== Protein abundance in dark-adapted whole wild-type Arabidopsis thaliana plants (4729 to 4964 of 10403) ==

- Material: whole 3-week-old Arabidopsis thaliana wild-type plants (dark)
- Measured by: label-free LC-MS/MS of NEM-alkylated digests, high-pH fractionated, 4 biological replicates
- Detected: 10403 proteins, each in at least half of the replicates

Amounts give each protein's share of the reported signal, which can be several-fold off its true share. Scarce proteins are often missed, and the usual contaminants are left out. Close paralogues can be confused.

- RACK1C Small ribosomal subunit protein RACK1x [16 ppm]
- MLN51 Protein MLN51 homolog [16 ppm]
- At1g15400 Uncharacterized protein At1g15400 [16 ppm]
- KTN80.4 Katanin p80 WD40 repeat-containing subunit B1 homolog KTN80.4 [16 ppm]
- TNO1 Trans-Golgi network-localized SYP41-interacting protein 1 [16 ppm]
- HIPP33 Heavy metal-associated isoprenylated plant protein 33 [16 ppm]
- TBL41 Protein trichome birefringence-like 41 [16 ppm]
- POLD3 DNA polymerase delta subunit 3 [16 ppm]
- RABA2D Ras-related protein RABA2d [16 ppm]
- AMPD AMP deaminase [16 ppm]
- At2g36885 Translation initiation factor [16 ppm]
- GSTF3 Glutathione S-transferase F3 [16 ppm]
- At2g45730 tRNA (adenine(58)-N(1))-methyltransferase non-catalytic subunit TRM6 [16 ppm]
- At1g04780 Ankyrin repeat family protein [16 ppm]
- At2g38780 Cytochrome C oxidase subunit [16 ppm]
- AAF Senescence-associated protein AAF, chloroplastic [16 ppm]
- At4g30310 FGGY family of carbohydrate kinase [16 ppm]
- At1g05150 Uncharacterized TPR repeat-containing protein At1g05150 [16 ppm]
- FCA Flowering time control protein FCA [16 ppm]
- HRD3A ERAD-associated E3 ubiquitin-protein ligase component HRD3A [16 ppm]
- At3g01520 Universal stress protein A-like protein [16 ppm]
- CSN5A COP9 signalosome complex subunit 5a [16 ppm]
- PME68 Probable pectinesterase 68 [16 ppm]
- UGT88A1 UDP-glycosyltransferase 88A1 [16 ppm]
- At4g03120 U1 small nuclear ribonucleoprotein C [16 ppm, detected in 3 of 4]
- ENODL14 Early nodulin-like protein 14 [16 ppm]
- At4g26650 RNA-binding (RRM/RBD/RNP motifs) family protein [16 ppm]
- EIF4A3 Eukaryotic initiation factor 4A-III homolog [16 ppm]
- AUXILIN-LIKE2 Chaperone DnaJ-domain superfamily protein [16 ppm]
- At1g24560 Paramyosin [16 ppm]
- At1g20400 DUF1204 domain-containing protein [16 ppm]
- At2g18330 AAA-type ATPase family protein [16 ppm]
- LSF2 Phosphoglucan phosphatase LSF2, chloroplastic [16 ppm]
- CYP72A8 AT3g14620/MIE1_12 [16 ppm]
- RRP6L1 Polynucleotidyl transferase, ribonuclease H fold protein with HRDC domain-containing protein [16 ppm]
- PHL Protein PHYTOCHROME-DEPENDENT LATE-FLOWERING [16 ppm]
- UGT72B1 UDP-glycosyltransferase 72B1 [16 ppm]
- OSCA3.1 Hyperosmolality-gated Ca2+ permeable channel 3.1 [16 ppm]
- ndhI NAD(P)H-quinone oxidoreductase subunit I, chloroplastic [16 ppm]
- EXL4 Protein EXORDIUM-like 4 [16 ppm]
- BGAL3 Beta-galactosidase 3 [16 ppm]
- FYPP1 Phytochrome-associated serine/threonine-protein phosphatase 1 [16 ppm]
- MORF6 Multiple organellar RNA editing factor 6, mitochondrial [16 ppm]
- RH58 DEAD-box ATP-dependent RNA helicase 58, chloroplastic [16 ppm, detected in 3 of 4]
- At4g31570 Nucleoporin [16 ppm]
- ORP3C Oxysterol-binding protein-related protein 3C [16 ppm]
- TOC132 Translocase of chloroplast 132, chloroplastic [16 ppm]
- HISN7 Bifunctional phosphatase IMPL2, chloroplastic [16 ppm]
- RLP26 Receptor like protein 26 [16 ppm]
- MDAR2 Monodehydroascorbate reductase 2 [16 ppm]
- At5g39775 Gag-Pol polyprotein/retrotransposon [16 ppm]
- At1g64370 Filaggrin-like protein [16 ppm]
- FIP1[V] FIP1[V]-like protein [16 ppm]
- F28J7.7 F28J7.7 protein [16 ppm]
- MVA3.2 GPI inositol-deacylase [16 ppm]
- At5g14440 Surfeit locus protein 2 (SURF2) [16 ppm]
- At2g22425 Signal peptidase complex subunit 1 [16 ppm]
- AT1G09740 Adenine nucleotide alpha hydrolases-like superfamily protein [16 ppm]
- CCB4 Protein COFACTOR ASSEMBLY OF COMPLEX C SUBUNIT B CCB4, chloroplastic [16 ppm]
- IPK2b Inositol polyphosphate multikinase beta [16 ppm]
- RPS15AB Small ribosomal subunit protein uS8mz [16 ppm]
- At5g19860 At5g19860 [16 ppm]
- AS1 Transcription factor AS1 [16 ppm]
- At5g11680 Classical AGP protein [16 ppm]
- NCL Sodium/calcium exchanger NCL [16 ppm]
- EULS3 Ricin B-like lectin EULS3 [16 ppm]
- GSL10 1,3-beta-glucan synthase [16 ppm]
- NDP1 At5g02130 [16 ppm]
- DET2 Steroid 5-alpha-reductase DET2 [16 ppm]
- ECT10 Evolutionarily conserved C-terminal region 10 [16 ppm]
- TUBA1 Tubulin alpha-1 chain [16 ppm]
- At2g20390 Cytochrome oxidase complex assembly protein [15 ppm]
- XXT2 Xyloglucan 6-xylosyltransferase 2 [15 ppm]
- T22K7_10 Nicalin [15 ppm]
- At1g09490 At1g09490/F14J9_15 [15 ppm]
- AT1G50620 RING/FYVE/PHD zinc finger superfamily protein [15 ppm]
- PUB44 U-box domain-containing protein 44 [15 ppm]
- At2g07655 Uncharacterized protein [15 ppm]
- At5g14680 Adenine nucleotide alpha hydrolases-like superfamily protein [15 ppm]
- At4g12600 Ribonucloprotein [15 ppm]
- DCP5-L Decapping 5-like protein [15 ppm]
- At5g01260 Carbohydrate-binding-like fold [15 ppm]
- ILP1 Transcriptional repressor ILP1 [15 ppm]
- MSRA5 Peptide methionine sulfoxide reductase A5 [15 ppm]
- FLA4 Fasciclin-like arabinogalactan protein 4 [15 ppm]
- At5g07830 Heparanase-like protein 1 [15 ppm]
- CBC2 Serine/threonine-protein kinase 52 [15 ppm]
- XRCC1 DNA-repair protein XRCC1 [15 ppm]
- At2g38000 Chaperone protein dnaJ-like protein [15 ppm]
- TZF5 Zinc finger CCCH domain-containing protein 61 [15 ppm, detected in 3 of 4]
- F28O9.170 Threonine-tRNA ligase 2 [15 ppm]
- AHA3 ATPase 3, plasma membrane-type [15 ppm]
- UGD2 UDP-glucose 6-dehydrogenase 2 [15 ppm]
- ANU7 Embryo defective 2737 [15 ppm]
- At4g22300 Probable carboxylesterase SOBER1-like [15 ppm]
- At1g05070 At1g05070/T7A14_6 [15 ppm]
- VPS53 Vacuolar protein sorting-associated protein 53 A [15 ppm]
- NAPRT1 Nicotinate phosphoribosyltransferase 1 [15 ppm]
- At1g75460 ATP-dependent protease La (LON) domain protein [15 ppm]
- CP12-2 Calvin cycle protein CP12-2, chloroplastic [15 ppm]
- THO6 THO complex subunit 6 [15 ppm]
- At2g44770 ELMO/CED-12 family protein [15 ppm, detected in 3 of 4]
- BKI1 BRI1 kinase inhibitor 1 [15 ppm]
- FH6 Formin-like protein 6 [15 ppm]
- CAR7 Protein C2-DOMAIN ABA-RELATED 7 [15 ppm]
- CCR4-1 Carbon catabolite repressor protein 4 homolog 1 [15 ppm]
- MTI20.21 26S proteasome regulatory subunit [15 ppm]
- PRP40C Pre-mRNA-processing protein 40C [15 ppm]
- AT4G02470 AAA-type ATPase family protein [15 ppm]
- ATL6 E3 ubiquitin-protein ligase ATL6 [15 ppm]
- RH24 DEAD-box ATP-dependent RNA helicase 24 [15 ppm]
- THO1 Nuclear matrix protein-like protein [15 ppm]
- SULTR4;1 Sulfate transporter 4.1, chloroplastic [15 ppm]
- MUB3 Membrane-anchored ubiquitin-fold protein 3 [15 ppm]
- At1g58280 Phosphoglycerate mutase family protein [15 ppm]
- At3g10250 AT3G10250 protein [15 ppm]
- MVD1 Diphosphomevalonate decarboxylase MVD1, peroxisomal [15 ppm]
- At2g30000 PHD finger-like domain-containing protein 5A [15 ppm]
- At1g22510 RING-type E3 ubiquitin transferase [15 ppm]
- NUGWD1 At5g11240 [15 ppm]
- EMB1793 At1g76060 [15 ppm, detected in 3 of 4]
- ATR2 NADPH--cytochrome P450 reductase [15 ppm]
- SDC Serine decarboxylase [15 ppm]
- CRK10 Cysteine-rich receptor-like protein kinase 10 [15 ppm]
- QPT nicotinate-nucleotide diphosphorylase (carboxylating) [15 ppm]
- TBL24 Protein trichome birefringence-like 24 [15 ppm]
- At2g41950 At2g41950/T6D20.26 [15 ppm]
- At3g46870 Pentatricopeptide repeat (PPR) superfamily protein [15 ppm]
- At2g23200 Probable receptor-like protein kinase At2g23200 [15 ppm]
- SR1IP1 BTB/POZ domain-containing protein SR1IP1 [15 ppm]
- HST Shikimate O-hydroxycinnamoyltransferase [15 ppm]
- NPC1 Non-specific phospholipase C1 [15 ppm]
- At1g65820 Microsomal glutathione s-transferase [15 ppm]
- DPL1 Sphingosine-1-phosphate lyase [15 ppm]
- DL4070W Movement protein [15 ppm]
- At1g79080 Pentatricopeptide repeat-containing protein At1g79080, chloroplastic [15 ppm]
- At1g20770 Vacuolar ATPase assembly protein VMA22 [15 ppm]
- emb2444 Putative spliceosome-associated protein [15 ppm]
- AAH Allantoate deiminase [15 ppm]
- TRX1 Thioredoxin H1 [15 ppm]
- At1g11240 Ribosomal RNA-processing protein [15 ppm]
- PAHX Phytanoyl-CoA dioxygenase [15 ppm]
- SKS1 Monocopper oxidase-like protein SKS1 [15 ppm]
- ARL8B ADP-ribosylation factor-like protein 8b [15 ppm]
- CTPA2 Carboxyl-terminal-processing peptidase 2, chloroplastic [15 ppm]
- At3g19000 2-oxoglutarate (2OG) and Fe(II)-dependent oxygenase superfamily protein [15 ppm]
- HIPP06 Heavy metal-associated isoprenylated plant protein 6 [15 ppm]
- UBA1B UBP1-associated proteins 1B [15 ppm]
- MAH20.13 Pyruvate kinase [15 ppm]
- At2g20920 At2g20920/F5H14.11 [15 ppm]
- AT2G16595 Translocon-associated protein subunit alpha [15 ppm]
- At3g11560 AT3G11560 protein [15 ppm]
- At5g16210 AT5g16210/T21H19_130 [15 ppm]
- SRK2A Serine/threonine-protein kinase SRK2A [15 ppm]
- MED26C Probable mediator of RNA polymerase II transcription subunit 26c [15 ppm]
- AT2G37690 phosphoribosylaminoimidazole carboxylase [15 ppm]
- STT3A Dolichyl-diphosphooligosaccharide--protein glycosyltransferase subunit STT3A [15 ppm]
- QUA3 Probable pectin methyltransferase QUA3 [15 ppm]
- ACX4 Acyl-coenzyme A oxidase 4, peroxisomal [15 ppm]
- AAAS Aladin [15 ppm]
- DEX1 Protein DEFECTIVE IN EXINE FORMATION 1 [15 ppm]
- SC3 Secretory carrier-associated membrane protein [15 ppm]
- TAR2 Tryptophan aminotransferase-related protein 2 [15 ppm]
- PBD1 Proteasome subunit beta type-2-A [15 ppm]
- FTSH3 ATP-dependent zinc metalloprotease FTSH 3, mitochondrial [15 ppm]
- At2g20930 Trafficking protein particle complex subunit 2-like protein [15 ppm]
- VQ19 VQ motif-containing protein 19 [15 ppm]
- RAF28 Protein kinase superfamily protein [15 ppm]
- NFD5 Small ribosomal subunit protein mS77 (rPPR2) [15 ppm]
- DIT2-1 Dicarboxylate transporter 2.1, chloroplastic [15 ppm]
- At4g12790 AT4G12790 protein [15 ppm]
- ChlADR2 NADPH-dependent aldehyde reductase 2, chloroplastic [15 ppm]
- ESP4 HEAT repeat-containing protein [15 ppm]
- BIG2 Brefeldin A-inhibited guanine nucleotide-exchange protein 2 [15 ppm]
- At4g03480 Ankyrin repeat family protein [15 ppm]
- At1g69680 At1g69680/T6C23_12 [15 ppm]
- MAJ23.60 aminoacyl-tRNA hydrolase [15 ppm]
- At4g36080 Phosphotransferases/inositol or phosphatidylinositol kinase [15 ppm]
- UNE12 Transcription factor UNE12 [15 ppm]
- At4g12980 Cytochrome b561 and DOMON domain-containing protein At4g12980 [15 ppm]
- TIP41L TIP41-like protein [15 ppm]
- At5g15880 At5g15880 [15 ppm]
- At2g16900 Expressed protein [15 ppm]
- RH40 DEAD-box ATP-dependent RNA helicase 40 [15 ppm]
- VEP1 3-oxo-Delta(4,5)-steroid 5-beta-reductase [15 ppm]
- At4g02340 AT4g02340 protein [15 ppm]
- T17J13.160 Endonuclease or glycosyl hydrolase [15 ppm]
- RPN1B 26S proteasome non-ATPase regulatory subunit 2 homolog B [15 ppm]
- At3g07010 Pectate lyase [15 ppm]
- MJB20.9 non-specific serine/threonine protein kinase [15 ppm]
- AT3G04010 glucan endo-1,3-beta-D-glucosidase [15 ppm]
- LON2 Lon protease homolog 2, peroxisomal [15 ppm]
- UGT78D2 Flavonol 3-O-glucosyltransferase [15 ppm]
- At5g15760 Small ribosomal subunit protein cS23y [15 ppm]
- PCBER1 Phenylcoumaran benzylic ether reductase 1 [15 ppm]
- PDIL1-5 Protein disulfide isomerase-like 1-5 [15 ppm]
- At2g45300 3-phosphoshikimate 1-carboxyvinyltransferase, chloroplastic [15 ppm]
- At2g24860 At2g24860/F27C12.22 [15 ppm]
- At1g06900 Nardilysin-like [15 ppm]
- At2g46780 At2g46780 [15 ppm]
- At4g18810 At4g18810 [15 ppm]
- At1g48950 C3HC zinc finger-like protein [15 ppm]
- DHNAT1 1,4-dihydroxy-2-naphthoyl-CoA thioesterase 1 [15 ppm]
- UPF1 Regulator of nonsense transcripts 1 homolog [15 ppm]
- WRKY4 Probable WRKY transcription factor 4 [15 ppm]
- SMXL5 Protein SMAX1-LIKE 5 [15 ppm]
- At5g19150 ATP-dependent (S)-NAD(P)H-hydrate dehydratase [15 ppm]
- WIP3 WPP domain interacting protein 3 [15 ppm]
- At5g54830 Cytochrome b561, DM13 and DOMON domain-containing protein At5g54830 [15 ppm]
- MJB21.14 Leucine carboxyl methyltransferase [15 ppm]
- PUX7 Plant UBX domain-containing protein 7 [15 ppm]
- APP1 Aminopeptidase P1 [15 ppm]
- PCNA2 Proliferating cell nuclear antigen 2 [15 ppm]
- D2HGDH D-2-hydroxyglutarate dehydrogenase, mitochondrial [15 ppm]
- At5g18430 GDSL esterase/lipase At5g18430 [15 ppm]
- At4g26450 Uncharacterized protein At4g26450 [15 ppm]
- COPT5 Copper transporter 5 [15 ppm]
- THE1 Receptor-like protein kinase THESEUS 1 [15 ppm]
- At4g27740 Protein yippee-like At4g27740 [15 ppm]
- ABCB9 p-glycoprotein 9 [15 ppm]
- At3g42800 Protein BIG GRAIN 1-like C [15 ppm]
- At4g23680 AT4g23680/F9D16_150 [15 ppm]
- At1g15790 Mediator of RNA polymerase II transcription subunit 15a-like protein [15 ppm]
- RANGAP1 RAN GTPase-activating protein 1 [15 ppm]
- PTST Protein PTST homolog 3, chloroplastic [15 ppm]
- RPL39A Large ribosomal subunit protein eL39z/eL39x [15 ppm]
- At4g27870 Vacuolar iron transporter (VIT) family protein [15 ppm]
- At5g64680 Mediator-associated protein 2 [14 ppm]
- DL4805W Dynamin [14 ppm]
- EIF2 protein-synthesizing GTPase [14 ppm]
- ABIL4 Protein ABIL4 [14 ppm]
- AUG5 AUGMIN subunit 5 [14 ppm]
- At1g17130 Splicing factor YJU2 [14 ppm]
- MSJ1.9 2-nitropropane dioxygenase-like protein [14 ppm]
- SBT2.2 Subtilisin-like protease SBT2.2 [14 ppm]
- AKHSDH1 Bifunctional aspartokinase/homoserine dehydrogenase 1, chloroplastic [14 ppm]